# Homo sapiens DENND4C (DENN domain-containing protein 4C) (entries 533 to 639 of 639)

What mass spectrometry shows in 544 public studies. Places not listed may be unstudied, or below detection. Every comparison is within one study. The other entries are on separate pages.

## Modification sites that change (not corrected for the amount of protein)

S1293 phosphorylation (Q5VZ89): hypoxia and glucose deprivation vs normoxia and glucose-replete — human 5637 bladder cancer cells — 2-fold lower (n=3)
S1293 phosphorylation (Q5VZ89): SARS-CoV-2 infection (24 h) vs mock — human A549-ACE2 cells — 1.9-fold lower (n=3)
S1293 phosphorylation (Q5VZ89): 10% serum (10 min) vs untreated — human cardiac myocytes (HCM) in culture — 3.8-fold lower (n=4)
S1293 phosphorylation (Q5VZ89): 10% serum (10 min) vs untreated — human DLD-1 cells — 4.7-fold lower (n=4)
S1293 phosphorylation (Q5VZ89): 10% serum (10 min) vs untreated — human HaCaT cells — 8.4-fold lower (n=4)
S1293 phosphorylation (Q5VZ89): 10 µM ALGERNON (72 h) vs untreated — human U251 glioblastoma cells — 1.9-fold lower (n=4)
S1296 phosphorylation (Q5VZ89): MRTX1257 (72 h) vs DMSO — human NCI-H358 lung cancer cells — 1.4-fold higher (n=4)
S1296 phosphorylation (Q5VZ89): ZNF217 knockout vs wild type — human RC-K8 lymphoma cell clones — 2.1-fold higher (n=4)
S1296 phosphorylation (Q5VZ89): MRTX1257 (24 h) vs DMSO — human SW837 colorectal cancer cells — 1.4-fold higher (n=4)
S1297 phosphorylation (Q5VZ89): 2 µM rosiglitazone vs solvent control — differentiated human SGBS adipocytes at day 12 — 2.4-fold lower (n=4)
S1301 phosphorylation (Q5VZ89): 2 µM rosiglitazone vs solvent control — differentiated human SGBS adipocytes at day 12 — 1.5-fold higher (n=4)
S1301 phosphorylation (Q5VZ89): differentiated adipocytes (solvent) vs preadipocytes — differentiated human SGBS adipocytes at day 12 vs human SGBS preadipocytes — 2-fold higher (n=4)
S1325 phosphorylation (Q5VZ89): 30 min anti-IgM stimulation vs unstimulated, both with DMSO solvent — human BL-2 Burkitt lymphoma cells — 1.8-fold higher (n=2)
S1325 phosphorylation (Q5VZ89): 10% serum (10 min) vs untreated — human cardiac myocytes (HCM) in culture — 1.8-fold higher (n=4)
S1325 phosphorylation (Q5VZ89): bFGF (50 ng/ml, 5 min) vs PBS, both with Prostetin pretreatment — human D425 medulloblastoma cells — 1.3-fold higher (n=3)
S1325 phosphorylation (Q5VZ89): 10% serum (10 min) vs untreated — human DLD-1 cells — 2.7-fold higher (n=4)
S1325 phosphorylation (Q5VZ89): 10% serum (10 min) vs untreated — human HaCaT cells — 1.9-fold higher (n=4)
S1325 phosphorylation (Q5VZ89): Salmonella infection (30 min) vs uninfected — human HCT116 cells — 1.8-fold higher (n=3)
S1325 phosphorylation (Q5VZ89): glucagon vs vehicle — human hepatocellular carcinoma cells, phosphopeptide-enriched — 1.9-fold higher (n=4)
S1325 phosphorylation (Q5VZ89): 10% serum (10 min) vs untreated — human HepG2 cells — 2.2-fold higher (n=4)
S1325 phosphorylation (Q5VZ89): activation for 15 min vs unstimulated — human Jurkat T cells — 1.7-fold higher (n=3)
S1325 phosphorylation (Q5VZ89): 10% serum (10 min) vs untreated — human MIA PaCa-2 cells — 1.9-fold higher (n=4)
S1325 phosphorylation (Q5VZ89): 10% serum (10 min) vs untreated — human ML-1 cells — 2.6-fold higher (n=4)
S1325 phosphorylation (Q5VZ89): lapatinib (24 h) vs DMSO — human OE19 oesophageal adenocarcinoma cells — 1.9-fold higher (n=3)
S1325 phosphorylation (Q5VZ89): cisplatin for 24 h vs untreated, V5 control cells — human OVCAR5 ovarian cancer cells — 2-fold lower (n=4)
S1325 phosphorylation (Q5VZ89): cisplatin for 24 h vs untreated, V5-CT45 cells — human OVCAR5 ovarian cancer cells — 2.7-fold lower (n=4)
S1325 phosphorylation (Q5VZ89): vvDD-IL2 vaccinia virus infection vs mock — human PANC-1 pancreatic carcinoma cells — 1.7-fold lower (n=4)
S1325 phosphorylation (Q5VZ89): DYRK1A(WT)-SFB overexpression vs parental — human RPE-1 retinal pigment epithelial cells — 1.4-fold lower (n=4)
S1325 phosphorylation (Q5VZ89): kinase-dead DYRK1A(K188R)-SFB vs wild-type DYRK1A-SFB overexpression — human RPE-1 retinal pigment epithelial cells — 1.3-fold higher (n=4)
S1325 phosphorylation (Q5VZ89): 2 µM rosiglitazone vs solvent control — differentiated human SGBS adipocytes at day 12 — 2.1-fold higher (n=4)
S1325 phosphorylation (Q5VZ89): SCF (8 min) vs untreated — human skin-derived mast cells cultured from skin — 2.5-fold higher (n=3)
S1325 phosphorylation (Q5VZ89): SCF (30 min) vs untreated — human skin-derived mast cells cultured from skin — 3.1-fold higher (n=3)
S1325 phosphorylation (Q5VZ89): SCF (8 min) vs untreated — human skin-derived mast cells cultured from foreskin tissue — 2.5-fold higher (n=3)
S1325 phosphorylation (Q5VZ89): SCF (30 min) vs untreated — human skin-derived mast cells cultured from foreskin tissue — 3.1-fold higher (n=3)
S1325 phosphorylation (Q5VZ89): LB-100 (4 µM, 12 h) vs untreated — human SW-480 colorectal adenocarcinoma cells — 4-fold higher (n=4)
S1327 phosphorylation (Q5VZ89): okadaic acid vs untreated — human retinal pigment epithelial cells — 2.3-fold higher (n=3)
S1333 phosphorylation (Q5VZ89): 10% serum (10 min) vs untreated — human DLD-1 cells — 69-fold lower (n=4)
S1337 phosphorylation (Q5VZ89): 10% serum (10 min) vs untreated — human cardiac myocytes (HCM) in culture — 1.9-fold higher (n=4)
S1337 phosphorylation (Q5VZ89): 10% serum (10 min) vs untreated — human HaCaT cells — 3.6-fold higher (n=4)
S1337 phosphorylation (Q5VZ89): monkeypox virus infection (24 h) vs mock — human foreskin fibroblast HFF-1 cells — 1.9-fold lower (n=5)
S1337 phosphorylation (Q5VZ89): 10% serum (10 min) vs untreated — human ML-1 cells — 1.6-fold higher (n=4)
S1346 phosphorylation (Q5VZ89): 10% serum (10 min) vs untreated — human cardiac myocytes (HCM) in culture — 2.6-fold higher (n=4)
S1346 phosphorylation (Q5VZ89): 10% serum (10 min) vs untreated — human DLD-1 cells — 1.8-fold higher (n=4)
S1346 phosphorylation (Q5VZ89): 10% serum (10 min) vs untreated — human HaCaT cells — 1.9-fold higher (n=4)
S1346 phosphorylation (Q5VZ89): 10% serum (10 min) vs untreated — human MIA PaCa-2 cells — 2.5-fold higher (n=4)
S1346 phosphorylation (Q5VZ89): 10% serum (10 min) vs untreated — human ML-1 cells — 2.2-fold higher (n=4)
S1346 phosphorylation (Q5VZ89): lapatinib (24 h) vs DMSO — human OE19 oesophageal adenocarcinoma cells — 2-fold higher (n=3)
S1346 phosphorylation (Q5VZ89): cisplatin for 24 h vs untreated, V5-CT45 cells — human OVCAR5 ovarian cancer cells — quantified only in CT45 untreated (n=4)
S1346 phosphorylation (Q5VZ89): SCF (30 min) vs untreated — human skin-derived mast cells cultured from skin — 2.3-fold higher (n=3)
S1346 phosphorylation (Q5VZ89): SCF (30 min) vs untreated — human skin-derived mast cells cultured from foreskin tissue — 2.3-fold higher (n=3)
S1556 phosphorylation (Q5VZ89): 10% serum (10 min) vs untreated — human cardiac myocytes (HCM) in culture — 9.4-fold higher (n=4)
S1601 phosphorylation (Q5VZ89): CRP-XL (10 µg/ml, 5 min) vs resting — washed blood platelets from healthy adult volunteers — 1.6-fold lower (n=5)
S1613 phosphorylation (Q5VZ89): 30 min anti-IgM stimulation vs unstimulated, both with DMSO solvent — human BL-2 Burkitt lymphoma cells — 1.8-fold higher (n=2)
S1613 phosphorylation (Q5VZ89): tamoxifen-resistant (TAMR) vs parental, both serum-starved and unstimulated — human MCF7 breast cancer cells — 12-fold higher (n=3)
S1613 phosphorylation (Q5VZ89): 4 days vs 0 min of differentiation — human pluripotent stem cells differentiating into cerebral organoids — 1.5-fold higher (n=4)
S1613 phosphorylation (Q5VZ89): LB-100 (4 µM, 12 h) vs untreated — human SW-480 colorectal adenocarcinoma cells — 3.8-fold higher (n=4)
S1623 phosphorylation (Q5VZ89): 10% serum (10 min) vs untreated — human BT-474 cells — 19-fold lower (n=4)
S1623 phosphorylation (Q5VZ89): activation for 18 h vs unstimulated — human Jurkat T cells — 2-fold lower (n=3)
S1627 phosphorylation (Q5VZ89): 30 min anti-IgM stimulation vs unstimulated, both with DMSO solvent — human BL-2 Burkitt lymphoma cells — 1.5-fold lower (n=2)
S1634 phosphorylation (Q5VZ89): 30 min anti-IgM stimulation vs unstimulated, both with DMSO solvent — human BL-2 Burkitt lymphoma cells — 1.5-fold higher (n=2)
S1640 phosphorylation (Q5VZ89): 10% serum (10 min) vs untreated — human BT-474 cells — 1.5-fold lower (n=4)
S1662 phosphorylation (Q5VZ89): 10% serum (10 min) vs untreated — human BT-474 cells — 11-fold higher (n=4)
S1662 phosphorylation (Q5VZ89): 10% serum (10 min) vs untreated — human cardiac myocytes (HCM) in culture — 1.7-fold higher (n=4)
S1662 phosphorylation (Q5VZ89): 10% serum (10 min) vs untreated — human HaCaT cells — 2.9-fold higher (n=4)
S1662 phosphorylation (Q5VZ89): 10% serum (10 min) vs untreated — human ML-1 cells — 1.5-fold higher (n=4)
S1798 phosphorylation (Q5VZ89): CRP-XL (10 µg/ml, 5 min) vs resting — washed blood platelets from healthy adult volunteers — 1.3-fold lower (n=5)
S737 phosphorylation (Q5VZ89): HBSS starvation (1 h) vs fed DMEM — human A549 cells — 3-fold higher (n=6)
S737 phosphorylation (Q5VZ89): 30 min anti-IgM stimulation vs unstimulated, both with DMSO solvent — human BL-2 Burkitt lymphoma cells — 1.5-fold higher (n=2)
S737 phosphorylation (Q5VZ89): SCF (8 min) vs untreated — human skin-derived mast cells cultured from skin — quantified only in SCF 8 min (n=3)
S741 phosphorylation (Q5VZ89): lapatinib (24 h) vs DMSO — human OE19 oesophageal adenocarcinoma cells — 1.8-fold higher (n=3)
S741 phosphorylation (Q5VZ89): cisplatin for 24 h vs untreated, V5-CT45 cells — human OVCAR5 ovarian cancer cells — 1.7-fold lower (n=4)
S741 phosphorylation (Q5VZ89): 2 µM rosiglitazone vs solvent control — differentiated human SGBS adipocytes at day 12 — 7.2-fold higher (n=4)
S741 phosphorylation (Q5VZ89): differentiated adipocytes (solvent) vs preadipocytes — differentiated human SGBS adipocytes at day 12 vs human SGBS preadipocytes — 1.9-fold lower (n=4)
S909 phosphorylation (Q5VZ89): 10% serum (10 min) vs untreated — human cardiac myocytes (HCM) in culture — 37-fold higher (n=4)
S909 phosphorylation (Q5VZ89): 10% serum (10 min) vs untreated — human ML-1 cells — 7.5-fold higher (n=4)
S909 phosphorylation (Q5VZ89): SCF (8 min) vs untreated — human skin-derived mast cells cultured from skin — quantified only in SCF 8 min (n=3)
S909 phosphorylation (Q5VZ89): SCF (8 min) vs untreated — human skin-derived mast cells cultured from foreskin tissue — quantified only in SCF 8 min (n=3)
S965 phosphorylation (Q5VZ89): differentiated adipocytes (solvent) vs preadipocytes — differentiated human SGBS adipocytes at day 12 vs human SGBS preadipocytes — 3.7-fold higher (n=4)
S968 phosphorylation (Q5VZ89): 10% serum (10 min) vs untreated — human cardiac myocytes (HCM) in culture — 1.5-fold higher (n=4)
S968 phosphorylation (Q5VZ89): lapatinib (24 h) vs DMSO — human OE19 oesophageal adenocarcinoma cells — 2.4-fold higher (n=3)
S968 phosphorylation (Q5VZ89): vvDD-IL2 vaccinia virus infection vs mock — human PANC-1 pancreatic carcinoma cells — 1.9-fold lower (n=4)
S968 phosphorylation (Q5VZ89): 2 µM rosiglitazone vs solvent control — differentiated human SGBS adipocytes at day 12 — 1.7-fold higher (n=4)
S968 phosphorylation (Q5VZ89): differentiated adipocytes (solvent) vs preadipocytes — differentiated human SGBS adipocytes at day 12 vs human SGBS preadipocytes — 3-fold higher (n=4)
S968 phosphorylation (Q5VZ89): MRTX1257 (24 h) vs DMSO — human SW837 colorectal cancer cells — 1.6-fold higher (n=4)
S973 phosphorylation (Q5VZ89): 10% serum (10 min) vs untreated — human cardiac myocytes (HCM) in culture — 1.6-fold higher (n=4)
S973 phosphorylation (Q5VZ89): differentiated adipocytes (solvent) vs preadipocytes — differentiated human SGBS adipocytes at day 12 vs human SGBS preadipocytes — 4.1-fold higher (n=4)
S973 phosphorylation (Q5VZ89): SCF (8 min) vs untreated — human skin-derived mast cells cultured from skin — 4.5-fold higher (n=3)
S973 phosphorylation (Q5VZ89): SCF (30 min) vs untreated — human skin-derived mast cells cultured from skin — 4.5-fold higher (n=3)
S973 phosphorylation (Q5VZ89): SCF (8 min) vs untreated — human skin-derived mast cells cultured from foreskin tissue — 4.5-fold higher (n=3)
S973 phosphorylation (Q5VZ89): SCF (30 min) vs untreated — human skin-derived mast cells cultured from foreskin tissue — 4.5-fold higher (n=3)
S989 phosphorylation (Q5VZ89): Salmonella infection (30 min) vs uninfected — human HCT116 cells — 1.9-fold higher (n=3)
S989 phosphorylation (Q5VZ89): activation for 6 h vs unstimulated — human Jurkat T cells — 2.2-fold lower (n=3)
S989 phosphorylation (Q5VZ89): tamoxifen-resistant (TAMR) vs parental, both serum-starved and unstimulated — human MCF7 breast cancer cells — 7.2-fold higher (n=3)
S989 phosphorylation (Q5VZ89): cisplatin for 24 h vs untreated, V5-CT45 cells — human OVCAR5 ovarian cancer cells — 2.7-fold lower (n=4)
S989 phosphorylation (Q5VZ89): vvDD-IL2 vaccinia virus infection vs mock — human PANC-1 pancreatic carcinoma cells — 3.5-fold lower (n=4)
S989 phosphorylation (Q5VZ89): DYRK1B-SFB overexpression (doxycycline, 36 h) vs DYRK1B control line — human RPE1 epithelial cells — 1.8-fold higher (n=2)
S996 phosphorylation (Q5VZ89): 10% serum (10 min) vs untreated — human DLD-1 cells — 4.6-fold lower (n=4)
S996 phosphorylation (Q5VZ89): 10% serum (10 min) vs untreated — human ML-1 cells — 4.5-fold lower (n=4)
T1097 phosphorylation (Q5VZ89): DYRK1B-SFB overexpression (doxycycline, 36 h) vs DYRK1B control line — human RPE1 epithelial cells — 1.5-fold lower (n=2)
T1216 phosphorylation (Q5VZ89): 10% serum (10 min) vs untreated — human BT-474 cells — 3.6-fold lower (n=4)
T1216 phosphorylation (Q5VZ89): Salmonella infection (2 h) vs uninfected — human HCT116 cells — 3.3-fold higher (n=3)
T1216 phosphorylation (Q5VZ89): MRTX1257 (24 h) vs DMSO — human MIA PaCa-2 pancreatic cancer cells — 1.4-fold higher (n=4)
T1216 phosphorylation (Q5VZ89): 2 µM rosiglitazone vs solvent control — differentiated human SGBS adipocytes at day 12 — quantified only in rosiglitazone (n=4)
T1324 phosphorylation (Q5VZ89): CRP-XL (10 µg/ml, 5 min) vs resting — washed blood platelets from healthy adult volunteers — 1.8-fold higher (n=5)
T975 phosphorylation (Q5VZ89): RICTOR shRNA vs scrambled shRNA, both after ionizing irradiation — human ACHN kidney cancer cells with RICTOR shRNA vs human ACHN kidney cancer cells with scrambled shRNA — 15-fold higher (n=4)
Y1447 phosphotyrosine (Q5VZ89): pirtobrutinib vs DMSO in wild-type BTK cells — human TMD8 lymphoma cells expressing BTK — 2-fold higher (n=2)
Y1447 phosphotyrosine (Q5VZ89): pirtobrutinib vs DMSO in BTK L528W cells — human TMD8 lymphoma cells expressing BTK — 1.5-fold higher (n=3)